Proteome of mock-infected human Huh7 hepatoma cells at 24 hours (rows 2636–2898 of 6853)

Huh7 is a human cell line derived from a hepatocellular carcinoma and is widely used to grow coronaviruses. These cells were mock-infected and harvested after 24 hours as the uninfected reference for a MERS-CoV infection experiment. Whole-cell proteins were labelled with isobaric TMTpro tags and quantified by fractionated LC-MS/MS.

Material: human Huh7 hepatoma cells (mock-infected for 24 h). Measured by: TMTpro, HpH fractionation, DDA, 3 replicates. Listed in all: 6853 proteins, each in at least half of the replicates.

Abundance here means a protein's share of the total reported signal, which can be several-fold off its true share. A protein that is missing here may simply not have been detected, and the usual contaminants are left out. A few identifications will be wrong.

- ARFGEF1 Brefeldin A-inhibited guanine nucleotide-exchange protein 1; 75 ppm
- ASGR2 Asialoglycoprotein receptor 2; 75 ppm
- OS9 Protein OS-9; 75 ppm
- UBA5 Ubiquitin-like modifier-activating enzyme 5; 74 ppm
- PIN1 Peptidyl-prolyl cis-trans isomerase NIMA-interacting 1; 74 ppm
- POLD2 DNA polymerase delta subunit 2; 74 ppm
- TCF25 Ribosome quality control complex subunit TCF25; 74 ppm
- MRPL28 Large ribosomal subunit protein bL28m; 74 ppm
- MED23 Mediator of RNA polymerase II transcription subunit 23; 74 ppm
- NAGK N-acetyl-D-glucosamine kinase; 74 ppm
- MPZL1 Myelin protein zero-like protein 1; 74 ppm
- XPNPEP3 Xaa-Pro aminopeptidase 3; 74 ppm
- TPM1 Tropomyosin alpha-1 chain; 74 ppm
- PSMF1 Proteasome inhibitor PI31 subunit; 74 ppm
- CBX8 Chromobox protein homolog 8; 74 ppm
- ZC3HAV1L Zinc finger CCCH-type antiviral protein 1-like; 74 ppm
- PDSS2 All trans-polyprenyl-diphosphate synthase PDSS2; 74 ppm
- PLPBP Pyridoxal phosphate homeostasis protein; 74 ppm
- NAA10 N-alpha-acetyltransferase 10; 74 ppm
- RBPJ Recombining binding protein suppressor of hairless; 74 ppm
- APPL2 DCC-interacting protein 13-beta; 74 ppm
- NOP9 Nucleolar protein 9; 74 ppm
- RPS29 Small ribosomal subunit protein uS14; 74 ppm
- FTO Alpha-ketoglutarate-dependent dioxygenase FTO; 74 ppm
- WDR11 WD repeat-containing protein 11; 74 ppm
- YEATS2 YEATS domain-containing protein 2; 74 ppm
- TMEM209 Transmembrane protein 209; 74 ppm
- PDCD4 Programmed cell death protein 4; 74 ppm
- CCDC12 Coiled-coil domain-containing protein 12; 74 ppm
- NAE1 NEDD8-activating enzyme E1 regulatory subunit; 74 ppm
- EMD Emerin; 74 ppm
- NDUFA12 NADH dehydrogenase [ubiquinone] 1 alpha subcomplex subunit 12; 73 ppm
- CIT Citron Rho-interacting kinase; 73 ppm
- TRA2A Transformer-2 protein homolog alpha; 73 ppm
- ZC3H4 Zinc finger CCCH domain-containing protein 4; 73 ppm
- FGFR4 Fibroblast growth factor receptor 4; 73 ppm
- REEP6 Receptor expression-enhancing protein 6; 73 ppm
- ETFDH Electron transfer flavoprotein-ubiquinone oxidoreductase, mitochondrial; 73 ppm
- ITGA5 Integrin alpha-5; 73 ppm
- UBAP2 Ubiquitin-associated protein 2; 73 ppm
- DNMT3A DNA (cytosine-5)-methyltransferase 3A; 73 ppm
- NDUFB10 NADH dehydrogenase [ubiquinone] 1 beta subcomplex subunit 10; 73 ppm
- ITPR2 Inositol 1,4,5-trisphosphate-gated calcium channel ITPR2; 73 ppm
- CPNE3 Copine-3; 73 ppm
- HAVCR1 Hepatitis A virus cellular receptor 1; 73 ppm
- CXADR Coxsackievirus and adenovirus receptor; 73 ppm
- ZCCHC8 Zinc finger CCHC domain-containing protein 8; 73 ppm
- ATP5F1D ATP synthase F(1) complex subunit delta, mitochondrial; 73 ppm
- PPP3CA Protein phosphatase 3 catalytic subunit alpha; 73 ppm
- MRPL41 Large ribosomal subunit protein mL41; 73 ppm
- TMEM38B Trimeric intracellular cation channel type B; 72 ppm
- SH3TC1 SH3 domain and tetratricopeptide repeat-containing protein 1; 72 ppm
- CDC42BPB Serine/threonine-protein kinase MRCK beta; 72 ppm
- MRPL27 Large ribosomal subunit protein bL27m; 72 ppm
- SNRPD1 Small nuclear ribonucleoprotein Sm D1; 72 ppm
- GATB Glutamyl-tRNA(Gln) amidotransferase subunit B, mitochondrial; 72 ppm
- HMG20A High mobility group protein 20A; 72 ppm
- NFKB2 Nuclear factor NF-kappa-B p100 subunit; 72 ppm
- MRPS25 Small ribosomal subunit protein mS25; 72 ppm
- APRT Adenine phosphoribosyltransferase; 72 ppm
- APP Amyloid-beta precursor protein; 72 ppm
- POLB DNA polymerase beta; 72 ppm
- COA6 Cytochrome c oxidase assembly factor 6 homolog; 72 ppm
- RPUSD2 Pseudouridylate synthase RPUSD2; 72 ppm
- FLVCR1 Choline/ethanolamine transporter FLVCR1; 72 ppm
- RABL3 Rab-like protein 3; 72 ppm
- RIPK1 Receptor-interacting serine/threonine-protein kinase 1; 72 ppm
- B4GALT4 Beta-1,4-galactosyltransferase 4; 72 ppm
- SKIC2 Superkiller complex protein 2; 72 ppm
- ADGRL2 Adhesion G protein-coupled receptor L2; 72 ppm
- LRRC8A Volume-regulated anion channel subunit LRRC8A; 72 ppm
- APOL2 Apolipoprotein L2; 72 ppm
- STK24 Serine/threonine-protein kinase 24; 71 ppm
- PLCB3 1-phosphatidylinositol 4,5-bisphosphate phosphodiesterase beta-3; 71 ppm
- CHKA Choline kinase alpha; 71 ppm
- IPO11 Importin-11; 71 ppm
- PPIP5K2 Inositol hexakisphosphate and diphosphoinositol-pentakisphosphate kinase 2; 71 ppm
- DCUN1D4 DCN1-like protein 4; 71 ppm
- SYNRG Synergin gamma; 71 ppm
- SLC38A1 Sodium-coupled neutral amino acid symporter 1; 71 ppm
- ARF6 ADP-ribosylation factor 6; 71 ppm
- DMD Dystrophin; 71 ppm
- SCAF8 SR-related and CTD-associated factor 8; 71 ppm
- CEACAM1 Cell adhesion molecule CEACAM1; 71 ppm
- FUCA2 Plasma alpha-L-fucosidase; 71 ppm
- ALG5 Dolichyl-phosphate beta-glucosyltransferase; 71 ppm
- RICTOR Rapamycin-insensitive companion of mTOR; 71 ppm
- ZMAT2 Zinc finger matrin-type protein 2; 71 ppm
- MMS19 MMS19 nucleotide excision repair protein homolog; 71 ppm
- EFHD2 EF-hand domain-containing protein D2; 71 ppm
- TMA16 Translation machinery-associated protein 16; 71 ppm
- HDAC6 Protein deacetylase HDAC6; 71 ppm
- UBE2K Ubiquitin-conjugating enzyme E2 K; 71 ppm
- OGFOD1 Prolyl 3-hydroxylase OGFOD1; 71 ppm
- SYVN1 E3 ubiquitin-protein ligase synoviolin; 71 ppm
- MAP2K4 Dual specificity mitogen-activated protein kinase kinase 4; 71 ppm
- TMEM245 Transmembrane protein 245; 71 ppm
- TELO2 Telomere length regulation protein TEL2 homolog; 71 ppm
- SYPL1 Synaptophysin-like protein 1; 71 ppm
- EMC7 Endoplasmic reticulum membrane protein complex subunit 7; 71 ppm
- WASL Actin nucleation-promoting factor WASL; 71 ppm
- SRSF4 Serine/arginine-rich splicing factor 4; 71 ppm
- CTCF Transcriptional repressor CTCF; 71 ppm
- PHLDB2 Pleckstrin homology-like domain family B member 2; 71 ppm
- ZC3H7A Zinc finger CCCH domain-containing protein 7A; 71 ppm
- SMARCAD1 SWI/SNF-related matrix-associated actin-dependent regulator of chromatin subfamily A containing DEAD/H box 1; 71 ppm
- EMC2 ER membrane protein complex subunit 2; 71 ppm
- ZC3H7B Zinc finger CCCH domain-containing protein 7B; 71 ppm
- MAP2K3 Dual specificity mitogen-activated protein kinase kinase 3; 70 ppm
- MPHOSPH6 M-phase phosphoprotein 6; 70 ppm
- TOE1 Target of EGR1 protein 1; 70 ppm
- DCTN3 Dynactin subunit 3; 70 ppm
- QRSL1 Glutamyl-tRNA(Gln) amidotransferase subunit A, mitochondrial; 70 ppm
- NDC80 Kinetochore protein NDC80 homolog; 70 ppm
- ZNF830 Zinc finger protein 830; 70 ppm
- DCAF13 DDB1- and CUL4-associated factor 13; 70 ppm
- DBI Acyl-CoA-binding protein; 70 ppm
- PCF11 Pre-mRNA cleavage complex 2 protein Pcf11; 70 ppm
- LSM4 U6 snRNA-associated Sm-like protein LSm4; 70 ppm
- RABGGTB Geranylgeranyl transferase type-2 subunit beta; 70 ppm
- TMCO1 Calcium load-activated calcium channel; 70 ppm
- THUMPD3 tRNA (guanine(6)-N(2))-methyltransferase THUMP3; 70 ppm
- TRA2B Transformer-2 protein homolog beta; 70 ppm
- IST1 IST1 homolog; 70 ppm
- BNIP1 Vesicle transport protein SEC20; 70 ppm
- NEU1 Sialidase-1; 70 ppm
- SLC4A1AP Kanadaptin; 70 ppm
- MRPL30 Large ribosomal subunit protein uL30m; 70 ppm
- VPS16 Vacuolar protein sorting-associated protein 16 homolog; 70 ppm
- BSDC1 BSD domain-containing protein 1; 70 ppm
- RPRD1A Regulation of nuclear pre-mRNA domain-containing protein 1A; 70 ppm
- DSC2 Desmocollin-2; 70 ppm
- ARPC5L Actin-related protein 2/3 complex subunit 5-like protein; 70 ppm
- TBK1 Serine/threonine-protein kinase TBK1; 69 ppm
- UBE2T Ubiquitin-conjugating enzyme E2 T; 69 ppm
- NSUN5 28S rRNA (cytosine-C(5))-methyltransferase; 69 ppm
- CHMP2B Charged multivesicular body protein 2b; 69 ppm
- GXYLT1 Glucoside xylosyltransferase 1; 69 ppm
- H1-3 Histone H1.3; 69 ppm
- ZNF444 Zinc finger protein 444; 69 ppm
- INTS11 Integrator complex subunit 11; 69 ppm
- CLPP ATP-dependent Clp protease proteolytic subunit, mitochondrial; 69 ppm
- VPS53 Vacuolar protein sorting-associated protein 53 homolog; 69 ppm
- STAU2 Double-stranded RNA-binding protein Staufen homolog 2; 69 ppm
- SLC33A1 Acetyl-coenzyme A transporter 1; 69 ppm
- NOP16 Nucleolar protein 16; 69 ppm
- NUTF2 Nuclear transport factor 2; 69 ppm
- RAB4A Ras-related protein Rab-4A; 69 ppm
- OPTN Optineurin; 69 ppm
- HAUS5 HAUS augmin-like complex subunit 5; 69 ppm
- CTH Cystathionine gamma-lyase; 69 ppm
- COX5A Cytochrome c oxidase subunit 5A, mitochondrial; 69 ppm
- CNOT2 CCR4-NOT transcription complex subunit 2; 69 ppm
- PDCD6 Programmed cell death protein 6; 69 ppm
- PRP4K Serine/threonine-protein kinase PRP4 homolog; 69 ppm
- EDC3 Enhancer of mRNA-decapping protein 3; 69 ppm
- ITCH E3 ubiquitin-protein ligase Itchy homolog; 69 ppm
- KGD4 Alpha-ketoglutarate dehydrogenase component 4; 69 ppm
- PLXNA1 Plexin-A1; 69 ppm
- SPTY2D1 Protein SPT2 homolog; 69 ppm
- NOSIP Nitric oxide synthase-interacting protein; 69 ppm
- ZNF512 Zinc finger protein 512; 69 ppm
- INPPL1 Phosphatidylinositol 3,4,5-trisphosphate 5-phosphatase 2; 69 ppm
- UBE2H Ubiquitin-conjugating enzyme E2 H; 69 ppm
- NDUFS5 NADH dehydrogenase [ubiquinone] iron-sulfur protein 5; 69 ppm
- RHOG Rho-related GTP-binding protein RhoG; 68 ppm
- MORF4L2 Mortality factor 4-like protein 2; 68 ppm
- RMND1 Required for meiotic nuclear division protein 1 homolog; 68 ppm
- MOSPD2 Motile sperm domain-containing protein 2; 68 ppm
- ITPKA Inositol-trisphosphate 3-kinase A; 68 ppm
- BICD2 Protein bicaudal D homolog 2; 68 ppm
- ABCB7 Iron-sulfur clusters transporter ABCB7, mitochondrial; 68 ppm
- EPB41L5 Band 4.1-like protein 5; 68 ppm
- C9orf78 Splicing factor C9orf78; 68 ppm
- INTS4 Integrator complex subunit 4; 68 ppm
- GPATCH8 G patch domain-containing protein 8; 68 ppm
- WDR77 Methylosome protein WDR77; 68 ppm
- B4GAT1 Beta-1,4-glucuronyltransferase 1; 68 ppm
- TIMM29 Mitochondrial import inner membrane translocase subunit Tim29; 68 ppm
- NDUFA8 NADH dehydrogenase [ubiquinone] 1 alpha subcomplex subunit 8; 68 ppm
- URB2 Unhealthy ribosome biogenesis protein 2 homolog; 68 ppm
- SCLY Selenocysteine lyase; 68 ppm
- TASOR2 Protein TASOR 2; 68 ppm
- CARHSP1 Calcium-regulated heat-stable protein 1; 68 ppm
- MPC2 Mitochondrial pyruvate carrier 2; 68 ppm
- ENSA Alpha-endosulfine; 68 ppm
- FLAD1 FAD synthase; 68 ppm
- COBLL1 Cordon-bleu protein-like 1; 68 ppm
- CDK9 Cyclin-dependent kinase 9; 67 ppm
- ABCC4 ATP-binding cassette sub-family C member 4; 67 ppm
- ARHGAP17 Rho GTPase-activating protein 17; 67 ppm
- PALM Paralemmin-1; 67 ppm
- DCPS m7GpppX diphosphatase; 67 ppm
- JAGN1 Protein jagunal homolog 1; 67 ppm
- HPGD 15-hydroxyprostaglandin dehydrogenase [NAD(+)]; 67 ppm
- CDC42EP4 Cdc42 effector protein 4; 67 ppm
- MRPL45 Large ribosomal subunit protein mL45; 67 ppm
- RHOT2 Mitochondrial Rho GTPase 2; 67 ppm
- NDUFA5 NADH dehydrogenase [ubiquinone] 1 alpha subcomplex subunit 5; 67 ppm
- SEPHS1 Selenide, water dikinase 1; 67 ppm
- KIF1C Kinesin-like protein KIF1C; 67 ppm
- EXOSC3 Exosome complex component RRP40; 67 ppm
- MRPS30 Large ribosomal subunit protein mL65; 67 ppm
- HSPA13 Heat shock 70 kDa protein 13; 67 ppm
- DCTN4 Dynactin subunit 4; 67 ppm
- RTN4IP1 NAD(P)H oxidoreductase RTN4IP1, mitochondrial; 67 ppm
- KIF2C Kinesin-like protein KIF2C; 67 ppm
- LYPLAL1 Lysophospholipase-like protein 1; 67 ppm
- LRRC8D Volume-regulated anion channel subunit LRRC8D; 67 ppm
- PI4K2B Phosphatidylinositol 4-kinase type 2-beta; 67 ppm
- AKR1B1 Aldo-keto reductase family 1 member B1; 67 ppm
- ACP1 Low molecular weight phosphotyrosine protein phosphatase; 67 ppm
- NBN Nibrin; 67 ppm
- CDK5 Cyclin-dependent kinase 5; 67 ppm
- GINS4 DNA replication complex GINS protein SLD5; 66 ppm
- PHF14 PHD finger protein 14; 66 ppm
- XPO4 Exportin-4; 66 ppm
- DDX51 ATP-dependent RNA helicase DDX51; 66 ppm
- RAPH1 Ras-associated and pleckstrin homology domains-containing protein 1; 66 ppm
- CSTF2T Cleavage stimulation factor subunit 2 tau variant; 66 ppm
- DENND10 DENN domain-containing protein 10; 66 ppm
- PHPT1 14 kDa phosphohistidine phosphatase; 66 ppm
- RMND5A E3 ubiquitin-protein transferase RMND5A; 66 ppm
- PAK1 Serine/threonine-protein kinase PAK 1; 66 ppm
- BTAF1 TATA-binding protein-associated factor 172; 66 ppm
- DHX29 ATP-dependent RNA helicase DHX29; 66 ppm
- CEBPA CCAAT/enhancer-binding protein alpha; 66 ppm
- RAB11FIP5 Rab11 family-interacting protein 5; 66 ppm
- MPHOSPH8 M-phase phosphoprotein 8; 66 ppm
- SLC25A24 Mitochondrial adenyl nucleotide antiporter SLC25A24; 66 ppm
- YEATS4 YEATS domain-containing protein 4; 66 ppm
- MRM3 rRNA methyltransferase 3, mitochondrial; 66 ppm
- TERF2 Telomeric repeat-binding factor 2; 66 ppm
- TBCD Tubulin-specific chaperone D; 66 ppm
- MRPS11 Small ribosomal subunit protein uS11m; 66 ppm
- FTL Ferritin light chain; 65 ppm
- EIF6 Eukaryotic translation initiation factor 6; 65 ppm
- NHLRC3 NHL repeat-containing protein 3; 65 ppm
- QRICH1 Transcriptional regulator QRICH1; 65 ppm
- MED17 Mediator of RNA polymerase II transcription subunit 17; 65 ppm
- VPS51 Vacuolar protein sorting-associated protein 51 homolog; 65 ppm
- CHLSN Protein cholesin; 65 ppm
- SLC4A7 Sodium bicarbonate cotransporter 3; 65 ppm
- ARMC1 Armadillo repeat-containing protein 1; 65 ppm
- RBM33 RNA-binding protein 33; 65 ppm
- APTX Aprataxin; 65 ppm
- DNAJC16 DnaJ homolog subfamily C member 16; 65 ppm
- SPOUT1 28S rRNA (uridine-N(3))-methyltransferase; 65 ppm
- NIPSNAP3A Protein NipSnap homolog 3A; 65 ppm
- VTA1 Vacuolar protein sorting-associated protein VTA1 homolog; 65 ppm
- EPCAM Epithelial cell adhesion molecule; 65 ppm
- VPS41 Vacuolar protein sorting-associated protein 41 homolog; 65 ppm
- GOSR1 Golgi SNAP receptor complex member 1; 65 ppm
- INTS9 Integrator complex subunit 9; 65 ppm
- CNOT11 CCR4-NOT transcription complex subunit 11; 65 ppm
- NENF Neudesin; 65 ppm
- GET3 ATPase GET3; 65 ppm
- PI4KB Phosphatidylinositol 4-kinase beta; 65 ppm
- METTL17 Ribosome assembly protein METTL17, mitochondrial; 65 ppm
- FNBP1 Formin-binding protein 1; 65 ppm
- CAP2 Adenylyl cyclase-associated protein 2; 64 ppm
- ACOX3 Peroxisomal acyl-coenzyme A oxidase 3; 64 ppm
- MAPK3 Mitogen-activated protein kinase 3; 64 ppm